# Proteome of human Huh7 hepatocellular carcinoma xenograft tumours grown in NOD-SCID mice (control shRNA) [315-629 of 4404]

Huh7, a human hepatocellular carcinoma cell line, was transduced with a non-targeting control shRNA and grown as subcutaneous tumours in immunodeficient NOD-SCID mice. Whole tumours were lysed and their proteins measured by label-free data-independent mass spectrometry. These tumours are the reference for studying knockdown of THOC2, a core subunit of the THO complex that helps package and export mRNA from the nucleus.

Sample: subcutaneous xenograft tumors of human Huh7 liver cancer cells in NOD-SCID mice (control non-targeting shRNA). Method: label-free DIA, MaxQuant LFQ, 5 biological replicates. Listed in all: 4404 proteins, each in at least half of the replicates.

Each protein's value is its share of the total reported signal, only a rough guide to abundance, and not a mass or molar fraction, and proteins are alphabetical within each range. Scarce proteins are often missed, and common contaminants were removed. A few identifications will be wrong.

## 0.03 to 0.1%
Alanine--tRNA ligase, cytoplasmic (AARS1)
Aconitate hydratase, mitochondrial (ACO2)
Alpha-actinin-1 (ACTN1)
Actin-related protein 3 (ACTR3)
Neuroblast differentiation-associated protein AHNAK (AHNAK)
Apoptosis-inducing factor 1, mitochondrial (AIFM1)
Aminoacyl tRNA synthase complex-interacting multifunctional protein 2 (AIMP2)
Adenylate kinase isoenzyme 1 (AK1)
A-kinase anchor protein 1, mitochondrial (AKAP1)
Aldo-keto reductase family 1 member B1 (AKR1B1)
Angiomotin (AMOT)
Acidic leucine-rich nuclear phosphoprotein 32 family member B (ANP32B)
Acidic leucine-rich nuclear phosphoprotein 32 family member E (ANP32E)
Annexin A6 (ANXA6)
DNA repair nuclease/redox regulator APEX1 (APEX1)
Adenine phosphoribosyltransferase (APRT)
Rho GDP-dissociation inhibitor 1 (ARHGDIA)
Bifunctional purine biosynthesis protein ATIC (ATIC)
Sodium/potassium-transporting ATPase subunit alpha-1 (ATP1A1)
Sodium/potassium-transporting ATPase subunit beta-3 (ATP1B3)
Sarcoplasmic/endoplasmic reticulum calcium ATPase 2 (ATP2A2)
Plasma membrane calcium-transporting ATPase 1 (ATP2B1)
ATP synthase peripheral stalk subunit b, mitochondrial (ATP5PB)
ATP synthase peripheral stalk subunit d, mitochondrial (ATP5PD)
ATP synthase peripheral stalk subunit F6, mitochondrial (ATP5PF)
ATP synthase peripheral stalk subunit OSCP, mitochondrial (ATP5PO)
V-type proton ATPase catalytic subunit A (ATP6V1A)
B-cell receptor-associated protein 31 (BCAP31)
Bcl-2-associated transcription factor 1 (BCLAF1)
Biglycan (BGN)
BolA-like protein 2 (BOLA2)
Basigin (BSG)
Transcription factor BTF3 homolog 4 (BTF3L4)
eIF5-mimic protein 2 (BZW1)
Carbonic anhydrase 2 (CA2)
Calumenin (CALU)
Cullin-associated NEDD8-dissociated protein 1 (CAND1)
Calpain small subunit 1 (CAPNS1)
Caprin-1 (CAPRIN1)
F-actin-capping protein subunit beta (CAPZB)
Cystathionine beta-synthase (CBS)
Chromobox protein homolog 1 (CBX1)
Chromobox protein homolog 3 (CBX3)
Coiled-coil and C2 domain-containing protein 1A (CC2D1A)
Cell division control protein 42 homolog (CDC42)
Coiled-coil-helix-coiled-coil-helix domain-containing protein 2 (CHCHD2)
Charged multivesicular body protein 4b (CHMP4B)
Cysteine and histidine-rich domain-containing protein 1 (CHORDC1)
Cold-inducible RNA-binding protein (CIRBP)
Cytoskeleton-associated protein 4 (CKAP4)
Creatine kinase M-type (CKM)
Chloride intracellular channel protein 1 (CLIC1)
Clathrin light chain A (CLTA)
CCHC-type zinc finger nucleic acid binding protein (CNBP)
Coatomer subunit zeta-1 (COPZ1)
Cytochrome c oxidase subunit 4 isoform 1, mitochondrial (COX4I1)
Cytochrome c oxidase subunit 5B, mitochondrial (COX5B)
Cellular retinoic acid-binding protein 2 (CRABP2)
Cystatin-B (CSTB)
Protein CutA (CUTA)
NADH-cytochrome b5 reductase 3 (CYB5R3)
Aspartate--tRNA ligase, cytoplasmic (DARS1)
Drebrin (DBN1)
dCTP pyrophosphatase 1 (DCTPP1)
L-xylulose reductase (DCXR)
Dolichyl-diphosphooligosaccharide--protein glycosyltransferase 48 kDa subunit (DDOST)
D-dopachrome decarboxylase (DDT)
ATP-dependent RNA helicase DDX1 (DDX1)
Nucleolar RNA helicase 2 (DDX21)
Probable ATP-dependent RNA helicase DDX5 (DDX5)
Protein DEK (DEK)
Dihydrolipoyl dehydrogenase, mitochondrial (DLD)
DnaJ homolog subfamily C member 8 (DNAJC8)
Desmoglein-2 (DSG2)
Delta(3,5)-Delta(2,4)-dienoyl-CoA isomerase, mitochondrial (ECH1)
Enoyl-CoA hydratase, mitochondrial (ECHS1)
Elongation factor 1-alpha 2 (EEF1A2)
Eukaryotic translation initiation factor 1 (EIF1)
Eukaryotic translation initiation factor 1A, X-chromosomal (EIF1AX/EIF1AY)
Eukaryotic translation initiation factor 2 subunit 3 (EIF2S3)
Eukaryotic translation initiation factor 3 subunit A (EIF3A)
Eukaryotic translation initiation factor 3 subunit D (EIF3D)
Eukaryotic translation initiation factor 3 subunit F (EIF3F)
Eukaryotic translation initiation factor 3 subunit G (EIF3G)
Eukaryotic translation initiation factor 4B (EIF4B)
Eukaryotic translation initiation factor 4H (EIF4H)
Eukaryotic translation initiation factor 6 (EIF6)
Elongin-C (ELOC)
Elongator complex protein 1 (ELP1)
Bifunctional glutamate/proline--tRNA ligase (EPRS1)
S-formylglutathione hydrolase (ESD)
Extended synaptotagmin-1 (ESYT1)
Electron transfer flavoprotein subunit alpha, mitochondrial (ETFA)
Electron transfer flavoprotein subunit beta (ETFB)
RNA-binding protein EWS (EWSR1)
Ezrin (EZR)
Farnesyl pyrophosphate synthase (FDPS)
Flap endonuclease 1 (FEN1)
Fibrinogen beta chain (FGB)
Fibrinogen gamma chain (FGG)
Fumarate hydratase, mitochondrial (FH)
Four and a half LIM domains protein 1 (FHL1)
Peptidyl-prolyl cis-trans isomerase FKBP4 (FKBP4)
Filamin-A (FLNA)
Filamin-B (FLNB)
Fascin (FSCN1)
Far upstream element-binding protein 1 (FUBP1)
Ras GTPase-activating protein-binding protein 1 (G3BP1)
Ras GTPase-activating protein-binding protein 2 (G3BP2)
Neutral alpha-glucosidase AB (GANAB)
Glycine--tRNA ligase (GARS1)
Trifunctional purine biosynthetic protein adenosine-3 (GART)
Glutamate dehydrogenase 1, mitochondrial (GLUD1/GLUD2)
GMP synthase [glutamine-hydrolyzing] (GMPS)
Guanine nucleotide-binding protein G(I)/G(S)/G(T) subunit beta-1 (GNB1)
Aspartate aminotransferase, mitochondrial (GOT2)
Glyoxylate reductase/hydroxypyruvate reductase (GRHPR)
Histone H1.0 (H1-0)
Histone H1.10 (H1-10)
Histone H1.3 (H1-3)
Very-long-chain (3R)-3-hydroxyacyl-CoA dehydratase 3 (HACD3)
Trifunctional enzyme subunit alpha, mitochondrial (HADHA)
Hypermethylated in cancer 2 protein (HIC2)
Adenosine 5'-monophosphoramidase HINT1 (HINT1)
High mobility group protein HMG-I/HMG-Y (HMGA1)
High mobility group protein B3 (HMGB3)
Heterogeneous nuclear ribonucleoprotein D-like (HNRNPDL)
Heterogeneous nuclear ribonucleoprotein F (HNRNPF)
Heterogeneous nuclear ribonucleoprotein R (HNRNPR)
Hypoxanthine-guanine phosphoribosyltransferase (HPRT1)
3-hydroxyacyl-CoA dehydrogenase type-2 (HSD17B10)
Heat shock 70 kDa protein 4 (HSPA4)
Isocitrate dehydrogenase [NADP] cytoplasmic (IDH1)
Isocitrate dehydrogenase [NADP], mitochondrial (IDH2)
Insulin-like growth factor 2 mRNA-binding protein 1 (IGF2BP1)
Importin-5 (IPO5)
Inositol-3-phosphate synthase 1 (ISYNA1)
Importin subunit alpha-1 (KPNA2)
Keratin, type I cytoskeletal 18 (KRT18)
Plastin-2 (LCP1)
Galectin-1 (LGALS1)
Prelamin-A/C (LMNA)
Luc7-like protein 3 (LUC7L3)
Core histone macro-H2A.1 (MACROH2A1)
Protein mago nashi homolog 2 (MAGOHB)
Mesencephalic astrocyte-derived neurotrophic factor (MANF)
Mitogen-activated protein kinase 1 (MAPK1)
Microtubule-associated protein RP/EB family member 1 (MAPRE1)
Malignant T-cell-amplified sequence 1 (MCTS1)
Malate dehydrogenase, cytoplasmic (MDH1)
Cytochrome c oxidase subunit 2 (MT-CO2)
Mitochondrial carrier homolog 2 (MTCH2)
C-1-tetrahydrofolate synthase, cytoplasmic (MTHFD1)
Myotrophin (MTPN)
Myosin-10 (MYH10)
Myosin regulatory light chain 12A (MYL12A/MYL12B)
Nicotinamide phosphoribosyltransferase (NAMPT)
E3 ubiquitin-protein ligase NEDD4 (NEDD4)
Ubiquitin-like protein NEDD8 (NEDD8)
Puromycin-sensitive aminopeptidase (NPEPPS)
Nucleoplasmin-3 (NPM3)
Nuclear migration protein nudC (NUDC)
Cleavage and polyadenylation specificity factor subunit 5 (NUDT21)
Nuclear transport factor 2 (NUTF2)
Ornithine aminotransferase, mitochondrial (OAT)
Platelet-activating factor acetylhydrolase IB subunit alpha2 (PAFAH1B2)
Bifunctional phosphoribosylaminoimidazole carboxylase/phosphoribosylaminoimidazole succinocarboxamide synthetase (PAICS)
Programmed cell death protein 5 (PDCD5)
Protein disulfide-isomerase A4 (PDIA4)
Prefoldin subunit 2 (PFDN2)
6-phosphogluconate dehydrogenase, decarboxylating (PGD)
Phosphoglucomutase-1 (PGM1)
14 kDa phosphohistidine phosphatase (PHPT1)
Peptidyl-prolyl cis-trans isomerase NIMA-interacting 4 (PIN4)
Mitochondrial-processing peptidase subunit alpha (PMPCA)
DNA-directed RNA polymerases I, II, and III subunit RPABC3 (POLR2H)
Periostin (POSTN)
Serine/threonine-protein phosphatase PP1-alpha catalytic subunit (PPP1CA)
Serine/threonine-protein phosphatase 2A 65 kDa regulatory subunit A alpha isoform (PPP2R1A)
Peroxiredoxin-4 (PRDX4)
Peroxiredoxin-5, mitochondrial (PRDX5)
Glucosidase 2 subunit beta (PRKCSH)
Pre-mRNA-processing factor 19 (PRPF19)
Prosaposin (PSAP)
Phosphoserine aminotransferase (PSAT1)
PC4 and SFRS1-interacting protein (PSIP1)
Proteasome subunit alpha type-1 (PSMA1)
Proteasome subunit alpha type-2 (PSMA2)
Proteasome subunit alpha type-3 (PSMA3)
Proteasome subunit alpha type-6 (PSMA6)
Proteasome subunit alpha type-7 (PSMA7)
Proteasome subunit beta type-2 (PSMB2)
Proteasome subunit beta type-4 (PSMB4)
Proteasome subunit beta type-5 (PSMB5)
Proteasome subunit beta type-7 (PSMB7)
26S proteasome regulatory subunit 6B (PSMC4)
26S proteasome non-ATPase regulatory subunit 11 (PSMD11)
26S proteasome non-ATPase regulatory subunit 2 (PSMD2)
26S proteasome non-ATPase regulatory subunit 6 (PSMD6)
Proteasome activator complex subunit 2 (PSME2)
Poly(U)-binding-splicing factor PUF60 (PUF60)
Ras-related protein Rab-11B (RAB11B)
Ras-related protein Rab-1B (RAB1B)
Ras-related protein Rab-6A (RAB6A)
UV excision repair protein RAD23 homolog B (RAD23B)
Ras-related protein Rap-1b (RAP1B)
Histone-binding protein RBBP4 (RBBP4)
Regulator of chromosome condensation (RCC1)
Reticulocalbin-1 (RCN1)
Transforming protein RhoA (RHOA)
Replication protein A 14 kDa subunit (RPA3)
Large ribosomal subunit protein eL36 (RPL36)
Large ribosomal subunit protein eL43 (RPL37A)
Large ribosomal subunit protein eL38 (RPL38)
Dolichyl-diphosphooligosaccharide--protein glycosyltransferase subunit 1 (RPN1)
Dolichyl-diphosphooligosaccharide--protein glycosyltransferase subunit 2 (RPN2)
Small ribosomal subunit protein eS21 (RPS21)
Small ribosomal subunit protein uS12 (RPS23)
Small ribosomal subunit protein eS24 (RPS24)
Small ribosomal subunit protein eS26 (RPS26)
Small ribosomal subunit protein uS14 (RPS29)
Reticulon-4 (RTN4)
RuvB-like 1 (RUVBL1)
RuvB-like 2 (RUVBL2)
Protein S100-A10 (S100A10)
Protein S100-A6 (S100A6)
Small COPII coat GTPase SAR1A (SAR1A)
SAP domain-containing ribonucleoprotein (SARNP)
Serine--tRNA ligase, cytoplasmic (SARS1)
Succinate dehydrogenase [ubiquinone] flavoprotein subunit, mitochondrial (SDHA)
Protein transport protein Sec61 subunit beta (SEC61B)
Splicing factor 1 (SF1)
Sideroflexin-1 (SFXN1)
Serine hydroxymethyltransferase, mitochondrial (SHMT2)
Neutral amino acid transporter B(0) (SLC1A5)
Amino acid transporter heavy chain SLC3A2 (SLC3A2)
Structural maintenance of chromosomes protein 3 (SMC3)
Staphylococcal nuclease domain-containing protein 1 (SND1)
U1 small nuclear ribonucleoprotein A (SNRPA)
U1 small nuclear ribonucleoprotein C (SNRPC)
Small nuclear ribonucleoprotein Sm D2 (SNRPD2)
Small nuclear ribonucleoprotein Sm D3 (SNRPD3)
Small nuclear ribonucleoprotein F (SNRPF)
Small nuclear ribonucleoprotein-associated protein N (SNRPN/SNRPB)
NHP2-like protein 1 (SNU13)
Sorbin and SH3 domain-containing protein 1 (SORBS1)
Spartin (SPART)
Spectrin alpha chain, non-erythrocytic 1 (SPTAN1)
Signal recognition particle 14 kDa protein (SRP14)
Serrate RNA effector molecule homolog (SRRT)
Serine/arginine-rich splicing factor 2 (SRSF2)
Serine/arginine-rich splicing factor 7 (SRSF7)
Serine/arginine-rich splicing factor 9 (SRSF9)
Lupus La protein (SSB)
Single-stranded DNA-binding protein, mitochondrial (SSBP1)
Translocon-associated protein subunit alpha (SSR1)
Translocon-associated protein subunit delta (SSR4)
Serine-threonine kinase receptor-associated protein (STRAP)
Activated RNA polymerase II transcriptional coactivator p15 (SUB1)
Heterogeneous nuclear ribonucleoprotein Q (SYNCRIP)
Transaldolase (TALDO1)
TAR DNA-binding protein 43 (TARDBP)
Serotransferrin (TF)
Transferrin receptor protein 1 (TFRC)
Mitochondrial import inner membrane translocase subunit Tim13 (TIMM13)
Talin-1 (TLN1)
Translation machinery-associated protein 7 (TMA7)
Lamina-associated polypeptide 2, isoform alpha (TMPO)
Tropomyosin alpha-4 chain (TPM4)
Heat shock protein 75 kDa, mitochondrial (TRAP1)
Transcription intermediary factor 1-beta (TRIM28)
Tubulin alpha-1A chain (TUBA1A/TUBA3D/TUBA3C/…)
Tubulin alpha-1C chain (TUBA1C)
Splicing factor U2AF 65 kDa subunit (U2AF2)
SUMO-conjugating enzyme UBC9 (UBE2I)
Ubiquitin-conjugating enzyme E2 N (UBE2N)
Ubiquitin-conjugating enzyme E2 variant 2 (UBE2V2)
Cytochrome b-c1 complex subunit 1, mitochondrial (UQCRC1)
Cytochrome b-c1 complex subunit 2, mitochondrial (UQCRC2)
Ubiquitin carboxyl-terminal hydrolase 5 (USP5)
Prefoldin subunit 3 (VBP1)
Non-selective voltage-gated ion channel VDAC2 (VDAC2)
Non-selective voltage-gated ion channel VDAC3 (VDAC3)
Tyrosine--tRNA ligase, cytoplasmic (YARS1)
Splicing factor YJU2 (YJU2)
14-3-3 protein gamma (YWHAG)
14-3-3 protein eta (YWHAH)

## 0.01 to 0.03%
Low molecular weight phosphotyrosine protein phosphatase (ACP1)
Alcohol dehydrogenase class-3 (ADH5)
Casein kinase II subunit beta (CSNK2B)
CTP synthase 1 (CTPS1)
Cytochrome c1, heme protein, mitochondrial (CYC1)
ATP-dependent RNA helicase DHX15 (DHX15)
Enoyl-CoA delta isomerase 1, mitochondrial (ECI1)
116 kDa U5 small nuclear ribonucleoprotein component (EFTUD2)
Endoplasmic reticulum resident protein 44 (ERP44)
Fatty acid-binding protein 5 (FABP5)
Isoleucine--tRNA ligase, cytoplasmic (IARS1)
MICOS complex subunit MIC60 (IMMT)
Phosphatidylinositol 3,4,5-trisphosphate 5-phosphatase 2 (INPPL1)
DNA replication licensing factor MCM3 (MCM3)
Pyruvate dehydrogenase E1 component subunit alpha, somatic form, mitochondrial (PDHA1)
Proteasome subunit beta type-1 (PSMB1)
26S proteasome non-ATPase regulatory subunit 13 (PSMD13)
Ras-related protein Rab-10 (RAB10)
RNA-binding protein 8A (RBM8A)
RNA transcription, translation and transport factor protein (RTRAF)
U2 small nuclear ribonucleoprotein A' (SNRPA1)
Superoxide dismutase [Mn], mitochondrial (SOD2)
Signal recognition particle 9 kDa protein (SRP9)
Troponin I, fast skeletal muscle (TNNI2)
Tumor protein D54 (TPD52L2)
Cytochrome b-c1 complex subunit 6, mitochondrial (UQCRH)
Intermembrane lipid transfer protein VPS13C (VPS13C)
Exportin-1 (XPO1)